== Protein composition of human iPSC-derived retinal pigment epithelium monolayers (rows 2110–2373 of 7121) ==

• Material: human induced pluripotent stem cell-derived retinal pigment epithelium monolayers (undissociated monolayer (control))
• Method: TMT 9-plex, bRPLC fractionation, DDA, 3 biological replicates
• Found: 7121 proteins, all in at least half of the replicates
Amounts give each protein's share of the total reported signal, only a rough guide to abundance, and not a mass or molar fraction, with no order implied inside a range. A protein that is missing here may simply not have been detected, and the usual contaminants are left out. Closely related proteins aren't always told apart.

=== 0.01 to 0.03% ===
ACP1 (Low molecular weight phosphotyrosine protein phosphatase); ADPRS (ADP-ribosylhydrolase ARH3); AGPAT5 (1-acyl-sn-glycerol-3-phosphate acyltransferase epsilon); AIMP2 (Aminoacyl tRNA synthase complex-interacting multifunctional protein 2); ANKRD17 (Ankyrin repeat domain-containing protein 17); ARFGEF2 (Brefeldin A-inhibited guanine nucleotide-exchange protein 2); ARL3 (ADP-ribosylation factor-like protein 3); ATP6AP2 (Renin receptor); BAG6 (Large proline-rich protein BAG6); BCAS2 (Pre-mRNA-splicing factor SPF27); BDH1 (D-beta-hydroxybutyrate dehydrogenase, mitochondrial); BPNT2 (Golgi-resident adenosine 3',5'-bisphosphate 3'-phosphatase); CD276 (CD276 antigen); CHERP (Calcium homeostasis endoplasmic reticulum protein); CHMP4B (Charged multivesicular body protein 4b); CLIP2 (CAP-Gly domain-containing linker protein 2); COA6 (Cytochrome c oxidase assembly factor 6 homolog).
COG1 (Conserved oligomeric Golgi complex subunit 1); COMMD4 (COMM domain-containing protein 4); CORO1B (Coronin-1B); CORO2B (Coronin-2B); CSK (Tyrosine-protein kinase CSK); CTSL (Procathepsin L); CXCL12 (Stromal cell-derived factor 1); DIPK1A (Divergent protein kinase domain 1A); EIF4E (Eukaryotic translation initiation factor 4E); EIF4G3 (Eukaryotic translation initiation factor 4 gamma 3); ELMOD2 (ELMO domain-containing protein 2); EMC8 (ER membrane protein complex subunit 8); EML3 (Echinoderm microtubule-associated protein-like 3); ENPP4 (Bis(5'-adenosyl)-triphosphatase ENPP4); ENSA (Alpha-endosulfine); ERAP1 (Endoplasmic reticulum aminopeptidase 1); ETHE1 (Persulfide dioxygenase ETHE1, mitochondrial).
EXOC4 (Exocyst complex component 4); FMNL2 (Formin-like protein 2); FN3K (Fructosamine-3-kinase); GAB1 (GRB2-associated-binding protein 1); GALNS (N-acetylgalactosamine-6-sulfatase); GGA2 (ADP-ribosylation factor-binding protein GGA2); GGCT (Gamma-glutamylcyclotransferase); GOLGA2 (Golgin subfamily A member 2); GRB2 (Growth factor receptor-bound protein 2); GSTT2B/GSTT2 (Glutathione S-transferase theta-2B); GYG1 (Glycogenin-1); HACL1 (2-hydroxyacyl-CoA lyase 1); HAT1 (Histone acetyltransferase type B catalytic subunit); HDGFL2 (Hepatoma-derived growth factor-related protein 2); HIP1R (Huntingtin-interacting protein 1-related protein); HMGB3 (High mobility group protein B3); HMGN3 (High mobility group nucleosome-binding domain-containing protein 3).
HOOK3 (Protein Hook homolog 3); HSDL1 (Inactive hydroxysteroid dehydrogenase-like protein 1); IFITM1/IFITM2/IFITM3 (Interferon-induced transmembrane protein 1); IPO4 (Importin-4); IRF2BPL (Probable E3 ubiquitin-protein ligase IRF2BPL); JAM3 (Junctional adhesion molecule C); LAMTOR1 (Ragulator complex protein LAMTOR1); LIG3 (DNA ligase 3); LMAN2L (VIP36-like protein); M6PR (Cation-dependent mannose-6-phosphate receptor); MAP2K4 (Dual specificity mitogen-activated protein kinase kinase 4); MCM3 (DNA replication licensing factor MCM3); MDN1 (Midasin); ME3 (NADP-dependent malic enzyme, mitochondrial); MEAK7 (MTOR-associated protein MEAK7); MICU2 (Calcium uptake protein 2, mitochondrial); MOSPD2 (Motile sperm domain-containing protein 2).
MRPL44 (Large ribosomal subunit protein mL44); MT1X (Metallothionein-1X); MTARC2 (Mitochondrial amidoxime reducing component 2); MYRF (Myelin regulatory factor); NACA (Nascent polypeptide-associated complex subunit alpha, muscle-specific form); NDUFB8 (NADH dehydrogenase [ubiquinone] 1 beta subcomplex subunit 8, mitochondrial); NEK9 (Serine/threonine-protein kinase Nek9); NELFB (Negative elongation factor B); NELFE (Negative elongation factor E); NFIX (Nuclear factor 1 X-type); NLN (Neurolysin, mitochondrial); NOP2 (28S rRNA (cytosine(4447)-C(5))-methyltransferase); NUP153 (Nuclear pore complex protein Nup153); OSBPL9 (Oxysterol-binding protein-related protein 9); P3H1 (Prolyl 3-hydroxylase 1); PCP4 (Calmodulin regulator protein PCP4); PCYT2 (Ethanolamine-phosphate cytidylyltransferase).
PHIP (PH-interacting protein); PHKB (Phosphorylase b kinase regulatory subunit beta); PIKFYVE (1-phosphatidylinositol 3-phosphate 5-kinase); PLRG1 (Pleiotropic regulator 1); PPAT (Amidophosphoribosyltransferase); PPP1CB (Serine/threonine-protein phosphatase PP1-beta catalytic subunit); PPP4R3A (Serine/threonine-protein phosphatase 4 regulatory subunit 3A); PRKACA (cAMP-dependent protein kinase catalytic subunit alpha); PRRC2A (Protein PRRC2A); PTCD3 (Small ribosomal subunit protein mS39); RABGGTA (Geranylgeranyl transferase type-2 subunit alpha); RAE1 (mRNA export factor RAE1); RBM12B (RNA-binding protein 12B); RPA2 (Replication protein A 32 kDa subunit); RPL18 (Large ribosomal subunit protein eL18); RPL26 (Large ribosomal subunit protein uL24); RPL35A (Large ribosomal subunit protein eL33).
RPS25 (Small ribosomal subunit protein eS25); RSF1 (Remodeling and spacing factor 1); SAFB2 (Scaffold attachment factor B2); SAR1A (Small COPII coat GTPase SAR1A); SARS2 (Serine--tRNA ligase, mitochondrial); SH3GLB1 (Endophilin-B1); SH3PXD2B (SH3 and PX domain-containing protein 2B); SLC12A9 (Solute carrier family 12 member 9); SLC27A1 (Long-chain fatty acid transport protein 1); SQSTM1 (Sequestosome-1); STRN3 (Striatin-3); SUPT5H (Transcription elongation factor SPT5); SUPV3L1 (ATP-dependent RNA helicase SUPV3L1, mitochondrial); SYNE1 (Nesprin-1); TBL1XR1 (F-box-like/WD repeat-containing protein TBL1XR1); THUMPD3 (tRNA (guanine(6)-N(2))-methyltransferase THUMP3); TIGAR (Fructose-2,6-bisphosphatase TIGAR).
TJP2 (Tight junction protein 2); TMED5 (Transmembrane emp24 domain-containing protein 5); TMEM30A (Cell cycle control protein 50A); TMEM43 (Transmembrane protein 43); TMEM87A (Transmembrane protein 87A); TNPO2 (Transportin-2); TP53RK (EKC/KEOPS complex subunit TP53RK); TSC2 (Tuberin); TTC17 (Tetratricopeptide repeat protein 17); UBFD1 (Ubiquitin domain-containing protein UBFD1); USP10 (Ubiquitin carboxyl-terminal hydrolase 10); USP15 (Ubiquitin carboxyl-terminal hydrolase 15); VPS33A (Vacuolar protein sorting-associated protein 33A); WASF2 (Actin-binding protein WASF2); WBP11 (WW domain-binding protein 11); WDR37 (WD repeat-containing protein 37); WDR44 (WD repeat-containing protein 44).
ZC3HC1 (Zinc finger C3HC-type protein 1); ZMYND8 (MYND-type zinc finger-containing chromatin reader ZMYND8); ZNF185 (Zinc finger protein 185); ZRANB2 (Zinc finger Ran-binding domain-containing protein 2).

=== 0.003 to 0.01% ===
ACAP2 (Arf-GAP with coiled-coil, ANK repeat and PH domain-containing protein 2); ADAM10 (Disintegrin and metalloproteinase domain-containing protein 10); AGPAT3 (1-acyl-sn-glycerol-3-phosphate acyltransferase gamma); AGPS (Alkyldihydroxyacetonephosphate synthase, peroxisomal); ANOS1 (Anosmin-1); ARL2 (ADP-ribosylation factor-like protein 2); ARPIN (Arpin); ATP1B3 (Sodium/potassium-transporting ATPase subunit beta-3); ATP5MK (ATP synthase F(0) complex subunit k, mitochondrial); BCL2L2/PABPN1 (Bcl-2-like protein 2); CA9 (Carbonic anhydrase 9); CC2D1A (Coiled-coil and C2 domain-containing protein 1A); CCPG1 (Cell cycle progression protein 1); CD46 (Membrane cofactor protein); CD9 (CD9 antigen); CDK5RAP3 (CDK5 regulatory subunit-associated protein 3); CETN2 (Centrin-2).
CLUH (Clustered mitochondria protein homolog); CNNM3 (Metal transporter CNNM3); COL12A1 (Collagen alpha-1(XII) chain); CRNKL1 (Crooked neck-like protein 1); CTCF (Transcriptional repressor CTCF); CTPS1 (CTP synthase 1); CUL7 (Cullin-7); CYP20A1 (Cytochrome P450 20A1); DAG1 (Dystroglycan 1); DCTN4 (Dynactin subunit 4); DHX36 (ATP-dependent DNA/RNA helicase DHX36); DIS3 (Exosome complex exonuclease RRP44); EIF2B2 (Translation initiation factor eIF2B subunit beta); EIF2B4 (Translation initiation factor eIF2B subunit delta); ELMO2 (Engulfment and cell motility protein 2); ENDOD1 (Endonuclease domain-containing 1 protein); FKBP1A (Peptidyl-prolyl cis-trans isomerase FKBP1A).
GCA (Grancalcin); GDAP1 (Ganglioside-induced differentiation-associated protein 1); GDPD1 (Lysophospholipase D GDPD1); GHITM (Growth hormone-inducible transmembrane protein); GIGYF2 (GRB10-interacting GYF protein 2); GIT2 (ARF GTPase-activating protein GIT2); GLYR1 (Cytokine-like nuclear factor N-PAC); GPHN (Gephyrin); GRIPAP1 (GRIP1-associated protein 1); GTF3C1 (General transcription factor 3C polypeptide 1); HEATR1 (HEAT repeat-containing protein 1); HOMER2 (Homer protein homolog 2); HSP90AB2P (Putative heat shock protein HSP 90-beta 2); IFI30 (Gamma-interferon-inducible lysosomal thiol reductase); IVNS1ABP (Influenza virus NS1A-binding protein); JCAD (Junctional cadherin 5-associated protein); KGD4 (Alpha-ketoglutarate dehydrogenase component 4).
KPNA6 (Importin subunit alpha-7); LZIC (Protein LZIC); MAP4K4 (Mitogen-activated protein kinase kinase kinase kinase 4); ME2 (NAD-dependent malic enzyme, mitochondrial); MGMT (Methylated-DNA--protein-cysteine methyltransferase); MICAL3 ([F-actin]-monooxygenase MICAL3); MRPL1 (Large ribosomal subunit protein uL1m); MRPL15 (Large ribosomal subunit protein uL15m); NDUFA3 (NADH dehydrogenase [ubiquinone] 1 alpha subcomplex subunit 3); NDUFB6 (NADH dehydrogenase [ubiquinone] 1 beta subcomplex subunit 6); NDUFS4 (NADH dehydrogenase [ubiquinone] iron-sulfur protein 4, mitochondrial); NDUFS5 (NADH dehydrogenase [ubiquinone] iron-sulfur protein 5); NDUFS6 (NADH dehydrogenase [ubiquinone] iron-sulfur protein 6, mitochondrial); NIPBL (Nipped-B-like protein); NOC2L (Nucleolar complex protein 2 homolog); NT5C3A (Cytosolic 5'-nucleotidase 3A); NT5DC3 (5'-nucleotidase domain-containing protein 3).
PAXX (Protein PAXX); PBDC1 (Protein PBDC1); PCDHGB6/PCDHGB7 (Protocadherin gamma-B6); PDXDC1 (Pyridoxal-dependent decarboxylase domain-containing protein 1); PEPD (Xaa-Pro dipeptidase); PFDN2 (Prefoldin subunit 2); PHYHD1 (Phytanoyl-CoA dioxygenase domain-containing protein 1); PICALM (Phosphatidylinositol-binding clathrin assembly protein); PMM2 (Phosphomannomutase 2); POLR1A (DNA-directed RNA polymerase I subunit RPA1); PPP2R5A (Serine/threonine-protein phosphatase 2A 56 kDa regulatory subunit alpha isoform); PRP4K (Serine/threonine-protein kinase PRP4 homolog); PRPF31 (U4/U6 small nuclear ribonucleoprotein Prp31); PRPS2 (Ribose-phosphate pyrophosphokinase 2); PTK2 (Focal adhesion kinase 1); PUM1 (Pumilio homolog 1); PXN (Paxillin).
RABGAP1L (Rab GTPase-activating protein 1-like); RABGEF1 (Rab5 GDP/GTP exchange factor); RBBP6 (E3 ubiquitin-protein ligase RBBP6); RMDN3 (Regulator of microtubule dynamics protein 3); RNASET2 (Ribonuclease T2); RPL14 (Large ribosomal subunit protein eL14); RPL15 (Large ribosomal subunit protein eL15); RPL31 (Large ribosomal subunit protein eL31); RPRD1B (Regulation of nuclear pre-mRNA domain-containing protein 1B); SEC62 (Translocation protein SEC62); SEMA3D (Semaphorin-3D); SLC12A4 (Solute carrier family 12 member 4); SLC25A10 (Mitochondrial dicarboxylate carrier); SLC25A22 (Mitochondrial glutamate carrier 1); SLC27A2 (Long-chain fatty acid transport protein 2); SMARCA2 (SWI/SNF-related matrix-associated actin-dependent regulator of chromatin subfamily A member 2); SMARCB1 (SWI/SNF-related matrix-associated actin-dependent regulator of chromatin subfamily B member 1).
SNX4 (Sorting nexin-4); SPECC1 (Cytospin-B); STRN (Striatin); TEX264 (Testis-expressed protein 264); TGOLN2 (Trans-Golgi network integral membrane protein 2); TMEM106B (Transmembrane protein 106B); TNPO3 (Transportin-3); TPMT (Thiopurine S-methyltransferase); TRIP12 (E3 ubiquitin-protein ligase TRIP12); TTC1 (Tetratricopeptide repeat protein 1); UBAP2 (Ubiquitin-associated protein 2); UBE2K (Ubiquitin-conjugating enzyme E2 K); USP11 (Ubiquitin carboxyl-terminal hydrolase 11); VPS26B (Vacuolar protein sorting-associated protein 26B); VPS41 (Vacuolar protein sorting-associated protein 41 homolog); VPS50 (Syndetin); VPS53 (Vacuolar protein sorting-associated protein 53 homolog).
VPS8 (Vacuolar protein sorting-associated protein 8 homolog); WDR81 (WD repeat-containing protein 81); YAP1 (Transcriptional coactivator YAP1); YTHDF2 (YTH domain-containing family protein 2); ZNF326 (DBIRD complex subunit ZNF326).